Whole-cell proteome of human MM1S multiple myeloma cells [1-412 of 5356]

MM1S is a human multiple myeloma cell line that secretes a lambda immunoglobulin light chain. Whole-cell lysates were digested and measured without any enrichment, providing a background proteome alongside surface-captured proteins in a study seeking cellular therapy targets such as CD70.

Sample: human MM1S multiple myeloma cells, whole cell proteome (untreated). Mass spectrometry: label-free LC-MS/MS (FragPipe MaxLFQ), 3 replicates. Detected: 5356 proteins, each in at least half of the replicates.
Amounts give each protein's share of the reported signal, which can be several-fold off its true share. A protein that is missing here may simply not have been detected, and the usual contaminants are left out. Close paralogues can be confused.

rank,gene_name,accession,share (%)
1,H2AC21,Q8IUE6,2.5
2,H2BC12,O60814,1.7
3,CLIC1,O00299,1.6
4,ACTG1,P63261,1.4
5,TUBA1C,Q9BQE3,1
6,GAPDH,P04406,0.97
7,H2AZ1,P0C0S5,0.82
8,PPIA,P62937,0.63
9,H4C1,P62805,0.63
10,EEF1A1P5,Q5VTE0,0.62
11,TUBA4A,P68366,0.58
12,TUBB,P07437,0.56
13,EEF1A1,P68104,0.53
14,HSP90AB1,P08238,0.49
15,PFN1,P07737,0.49
16,LDHA,P00338,0.46
17,TPI1,P60174,0.42
18,CFL1,P23528,0.42
19,TXNDC5,Q8NBS9,0.41
20,IGLL5,B9A064,0.39
21,S100A11,P31949,0.38
22,MIF,P14174,0.37
23,YWHAE,P62258,0.36
24,NPM1,P06748,0.36
25,HSPD1,P10809,0.35
26,HSPA5,P11021,0.35
27,LDHB,P07195,0.34
28,ENO1,P06733,0.33
29,GSTP1,P09211,0.33
30,HSP90B1,P14625,0.31
31,SLC25A5,P05141,0.3
32,PGK1,P00558,0.3
33,HNRNPA2B1,P22626,0.29
34,EEF2,P13639,0.29
35,HNRNPA1,P09651,0.29
36,ALDOA,P04075,0.28
37,RPLP1,P05386,0.28
38,H1-4,P10412,0.28
39,VIM,P08670,0.28
40,P4HB,P07237,0.27
41,TMSB4X,P62328,0.27
42,ATP5F1B,P06576,0.27
43,HSPA8,P11142,0.26
44,LGALS1,P09382,0.25
45,UCHL1,P09936,0.25
46,PPIB,P23284,0.25
47,ARF1,P84077,0.24
48,CALR,P27797,0.24
49,MZB1,Q8WU39,0.24
50,BLTP3A,Q6BDS2,0.24
51,MYL6,P60660,0.23
52,LCP1,P13796,0.23
53,DBI,P07108,0.23
54,NME2,P22392,0.22
55,PDIA6,Q15084,0.21
56,H3-7,Q5TEC6,0.21
57,HNRNPD,Q14103,0.21
58,TXN,P10599,0.21
59,EEF1B2,P24534,0.2
60,SUB1,P53999,0.2
61,CANX,P27824,0.2
62,HSPE1,P61604,0.2
63,SET,Q01105,0.2
64,MYH9,P35579,0.2
65,RPLP2,P05387,0.2
66,HNRNPK,P61978,0.2
67,ANXA6,P08133,0.2
68,GDI2,P50395,0.2
69,HNRNPF,P52597,0.19
70,PGAM1,P18669,0.19
71,RPS7,P62081,0.19
72,YWHAZ,P63104,0.19
73,TAGLN2,P37802,0.18
74,MSN,P26038,0.18
75,PKM,P14618,0.18
76,ATP5F1A,P25705,0.18
77,CORO1A,P31146,0.18
78,TUBB4A,P04350,0.18
79,EIF5A,P63241,0.17
80,H3C15,Q71DI3,0.17
81,HSPA9,P38646,0.17
82,RPS27A,P62979,0.17
83,PRDX1,Q06830,0.17
84,ARHGDIB,P52566,0.17
85,PDIA3,P30101,0.16
86,EEF1G,P26641,0.16
87,GPI,P06744,0.16
88,SOD1,P00441,0.16
89,RPS2,P15880,0.16
90,HSP90AA1,P07900,0.15
91,MDH2,P40926,0.15
92,CLTC,Q00610,0.15
93,CSTB,P04080,0.15
94,PTGES3,Q15185,0.15
95,RPS10,P46783,0.15
96,PRDX2,P32119,0.15
97,TMT1A,Q9H8H3,0.14
98,BANF1,O75531,0.14
99,YWHAG,P61981,0.14
100,RPL31,P62899,0.14
101,HMGB2,P26583,0.14
102,RPS16,P62249,0.14
103,YWHAB,P31946,0.14
104,RAC2,P15153,0.13
105,PDIA4,P13667,0.13
106,PRDX6,P30041,0.13
107,HNRNPU,Q00839,0.13
108,RPN2,P04844,0.13
109,RPS18,P62269,0.13
110,PSME1,Q06323,0.13
111,CDC42,P60953,0.13
112,PPA1,Q15181,0.13
113,RPL7,P18124,0.13
114,RPLP0,P05388,0.13
115,VCP,P55072,0.13
116,NCL,P19338,0.13
117,TALDO1,P37837,0.13
118,VDAC1,P21796,0.13
119,SSBP1,Q04837,0.13
120,RPS3A,P61247,0.12
121,RPL14,P50914,0.12
122,H1-5,P16401,0.12
123,HNRNPC,P07910,0.12
124,ERP29,P30040,0.12
125,C1QBP,Q07021,0.12
126,ITGB7,P26010,0.12
127,TUFM,P49411,0.12
128,YWHAQ,P27348,0.12
129,RPS6,P62753,0.12
130,RPS5,P46782,0.12
131,HM13,Q8TCT9,0.12
132,PHB2,Q99623,0.11
133,HNRNPH1,P31943,0.11
134,SRP14,P37108,0.11
135,ANXA2,P07355,0.11
136,RPL18,Q07020,0.11
137,IDH2,P48735,0.11
138,NME1,P15531,0.11
139,RAN,P62826,0.11
140,RPL19,P84098,0.11
141,TUBB2B,Q9BVA1,0.11
142,ANXA5,P08758,0.11
143,MACROH2A1,O75367,0.11
144,HYOU1,Q9Y4L1,0.11
145,PRDX3,P30048,0.11
146,RPL10A,P62906,0.11
147,NAP1L1,P55209,0.1
148,RPS13,P62277,0.1
149,RPL11,P62913,0.1
150,STMN1,P16949,0.1
151,GANAB,Q14697,0.1
152,FH,P07954,0.1
153,RPS8,P62241,0.1
154,XRCC5,P13010,0.1
155,RPL9,P32969,0.1
156,RPL3,P39023,0.1
157,RPL27A,P46776,0.1
158,RPS4X,P62701,0.099
159,RPS24,P62847,0.099
160,PHB1,P35232,0.098
161,RPL23A,P62750,0.097
162,FDPS,P14324,0.097
163,PCBP1,Q15365,0.097
164,TMSB10,P63313,0.097
165,RPL23,P62829,0.095
166,CNDP2,Q96KP4,0.093
167,RPN1,P04843,0.093
168,TGS1,Q96RS0,0.092
169,TKT,P29401,0.092
170,NAP1L4,Q99733,0.092
171,RACK1,P63244,0.092
172,RPL4,P36578,0.092
173,HINT1,P49773,0.092
174,HLA-B,P01889,0.091
175,PARP1,P09874,0.091
176,RBBP4,Q09028,0.09
177,PABPC4,Q13310,0.09
178,ADA,P00813,0.09
179,SSR4,P51571,0.09
180,TPM4,P67936,0.09
181,RPS15A,P62244,0.089
182,DPYSL2,Q16555,0.087
183,ANP32A,P39687,0.087
184,XRCC6,P12956,0.087
185,PSME2,Q9UL46,0.087
186,SLC1A5,Q15758,0.086
187,EEF1D,P29692,0.086
188,RPL15,P61313,0.085
189,GLO1,Q04760,0.084
190,UBA1,P22314,0.083
191,RPL6,Q02878,0.083
192,LRPPRC,P42704,0.083
193,HNRNPM,P52272,0.083
194,DHX15,O43143,0.083
195,RPS9,P46781,0.083
196,PAICS,P22234,0.083
197,RPS3,P23396,0.082
198,HMGB1,P09429,0.082
199,RPL17,P18621,0.082
200,H2BC20P,Q6DN03,0.082
201,RPSA,P08865,0.081
202,MYL12A,P19105,0.081
203,ARHGDIA,P52565,0.08
204,RPL7A,P62424,0.08
205,STIP1,P31948,0.08
206,CYCS,P99999,0.08
207,CD44,P16070,0.08
208,ARPC3,O15145,0.079
209,RPL12,P30050,0.078
210,ENO2,P09104,0.078
211,DDOST,P39656,0.077
212,RPL27,P61353,0.077
213,EIF4A1,P60842,0.076
214,CD59,P13987,0.076
215,RPS17,P08708,0.075
216,SYNCRIP,O60506,0.075
217,UBE2N,P61088,0.075
218,RAB1A,P62820,0.075
219,PRDX5,P30044,0.075
220,RPL5,P46777,0.075
221,ACO2,Q99798,0.075
222,PTBP1,P26599,0.075
223,RPS12,P25398,0.074
224,RPS20,P60866,0.074
225,SSR1,P43307,0.074
226,RPS19,P39019,0.074
227,ATIC,P31939,0.074
228,FKBP4,Q02790,0.073
229,DDX5,P17844,0.073
230,MDH1,P40925,0.073
231,UBE2L3,P68036,0.073
232,PGD,P52209,0.073
233,RAB10,P61026,0.073
234,RPL13,P26373,0.072
235,TCP1,P17987,0.072
236,GAR1,Q9NY12,0.071
237,RPS27,P42677,0.071
238,DHX9,Q08211,0.071
239,RPL24,P83731,0.071
240,FASN,P49327,0.07
241,HNRNPAB,Q99729,0.07
242,RPS15,P62841,0.07
243,LMAN1,P49257,0.07
244,CAP1,Q01518,0.07
245,CBX3,Q13185,0.07
246,ANP32E,Q9BTT0,0.07
247,SSB,P05455,0.069
248,SERBP1,Q8NC51,0.069
249,RPL8,P62917,0.069
250,MTPN,P58546,0.069
251,SRSF1,Q07955,0.069
252,MANF,P55145,0.069
253,CCT7,Q99832,0.068
254,FBL,P22087,0.068
255,EPRS1,P07814,0.068
256,VARS1,P26640,0.068
257,CCT3,P49368,0.068
258,FABP5,Q01469,0.067
259,PRKCSH,P14314,0.067
260,SEC11C,Q9BY50,0.067
261,RPS28,P62857,0.067
262,RPL13A,P40429,0.067
263,RAP1B,P61224,0.067
264,TPM3,P06753,0.067
265,AK2,P54819,0.067
266,RPS27L,Q71UM5,0.066
267,ILF2,Q12905,0.066
268,TPD52,P55327,0.066
269,ACTR3,P61158,0.066
270,SFPQ,P23246,0.066
271,SNRPE,P62304,0.066
272,CLPTM1L,Q96KA5,0.066
273,CCT2,P78371,0.066
274,FUS,P35637,0.065
275,CAPZA1,P52907,0.065
276,PA2G4,Q9UQ80,0.065
277,SPCS2,Q15005,0.065
278,CCT5,P48643,0.064
279,CCT6A,P40227,0.064
280,RPS14,P62263,0.064
281,YBX1,P67809,0.064
282,CAND1,Q86VP6,0.064
283,SLC25A3,Q00325,0.064
284,RAB1B,Q9H0U4,0.064
285,MATR3,P43243,0.064
286,RANBP1,P43487,0.064
287,HADH,Q16836,0.063
288,PTPN6,P29350,0.063
289,PSMA5,P28066,0.063
290,HNRNPA3,P51991,0.063
291,LMAN2,Q12907,0.063
292,COX5A,P20674,0.062
293,RPS25,P62851,0.062
294,HSD17B12,Q53GQ0,0.062
295,ACTR2,P61160,0.062
296,AKR1B1,P15121,0.062
297,GSPT2,Q8IYD1,0.062
298,ATP5PD,O75947,0.062
299,SHMT2,P34897,0.061
300,KPNB1,Q14974,0.061
301,SRSF3,P84103,0.061
302,RUVBL1,Q9Y265,0.061
303,RPL26,P61254,0.061
304,HPRT1,P00492,0.061
305,WDR1,O75083,0.061
306,RPS11,P62280,0.061
307,ACTN4,O43707,0.061
308,PCNA,P12004,0.061
309,AARS1,P49588,0.06
310,ANXA11,P50995,0.06
311,TPP2,P29144,0.06
312,CCT4,P50991,0.06
313,NACA,E9PAV3,0.059
314,PRPF8,Q6P2Q9,0.059
315,CORO1C,Q9ULV4,0.059
316,RPS26,P62854,0.059
317,B2M,P61769,0.058
318,SND1,Q7KZF4,0.058
319,IPO5,O00410,0.058
320,SELPLG,Q14242,0.058
321,IQGAP1,P46940,0.058
322,DDX39A,O00148,0.058
323,RPL22,P35268,0.058
324,HNRNPDL,O14979,0.058
325,CS,O75390,0.057
326,NIN,Q8N4C6,0.057
327,MVP,Q14764,0.057
328,YARS1,P54577,0.057
329,RPS21,P63220,0.057
330,HNRNPR,O43390,0.056
331,CALU,O43852,0.056
332,MAN2A1,Q16706,0.056
333,RPL21,P46778,0.056
334,FKBP2,P26885,0.055
335,NHERF1,O14745,0.055
336,GARS1,P41250,0.055
337,GART,P22102,0.055
338,VAPA,Q9P0L0,0.055
339,HDGF,P51858,0.055
340,BCKDHB,P21953,0.054
341,PCBP2,Q15366,0.054
342,DDX3X,O00571,0.054
343,NOP56,O00567,0.054
344,CHMP4B,Q9H444,0.054
345,HSD17B10,Q99714,0.054
346,HCLS1,P14317,0.054
347,ATP5MF,P56134,0.053
348,SRSF2,Q01130,0.053
349,DLD,P09622,0.052
350,CMPK1,P30085,0.052
351,COPG1,Q9Y678,0.052
352,HELLS,Q9NRZ9,0.051
353,RPL18A,Q02543,0.051
354,RAB7A,P51149,0.051
355,HLA-A,P04439,0.051
356,PSMA2,P25787,0.051
357,GOT1,P17174,0.051
358,RPL34,P49207,0.051
359,PSMC4,P43686,0.05
360,MT-CO2,P00403,0.05
361,AHCY,P23526,0.05
362,PSMD12,O00232,0.05
363,HNRNPL,P14866,0.05
364,PTMA,P06454,0.05
365,PRKDC,P78527,0.05
366,ARPC4,P59998,0.049
367,CCT8,P50990,0.049
368,PRDX4,Q13162,0.049
369,GFPT1,Q06210,0.049
370,LBR,Q14739,0.049
371,JCHAIN,P01591,0.049
372,UQCRC1,P31930,0.049
373,ATP5F1C,P36542,0.049
374,DUT,P33316,0.049
375,PPP2R1A,P30153,0.049
376,ATP5F1D,P30049,0.049
377,SNRPD3,P62318,0.048
378,U2AF2,P26368,0.048
379,NUTF2,P61970,0.048
380,ACTB,P60709,0.048
381,G3BP1,Q13283,0.048
382,PARK7,Q99497,0.048
383,PAFAH1B1,P43034,0.048
384,FERMT3,Q86UX7,0.048
385,RAB11B,Q15907,0.048
386,YWHAH,Q04917,0.047
387,ALYREF,Q86V81,0.047
388,CACYBP,Q9HB71,0.047
389,ERCC4,Q92889,0.047
390,BTF3,P20290,0.047
391,EZR,P15311,0.047
392,HNRNPUL2,Q1KMD3,0.047
393,NDUFAB1,O14561,0.046
394,CD48,P09326,0.046
395,OLA1,Q9NTK5,0.046
396,NASP,P49321,0.046
397,RRBP1,Q9P2E9,0.046
398,ARPC2,O15144,0.046
399,RPL32,P62910,0.046
400,LAMP2,P13473,0.046
401,CYB5B,O43169,0.046
402,AHSA1,O95433,0.045
403,NANS,Q9NR45,0.045
404,EIF4A3,P38919,0.045
405,VDAC2,P45880,0.045
406,IARS1,P41252,0.045
407,SDHA,P31040,0.045
408,PEBP1,P30086,0.045
409,UBE2V2,Q15819,0.045
410,FLNA,P21333,0.045
411,SRP9,P49458,0.045
412,PSMD6,Q15008,0.045

Histones, actin, tubulins, glycolytic enzymes and translation elongation factors top the list, typical of a dividing cell. Plasma-cell features stand out: the lambda-like immunoglobulin IGLL5, the J chain, MZB1 and ER chaperones including TXNDC5, BiP and endoplasmin point to active antibody production.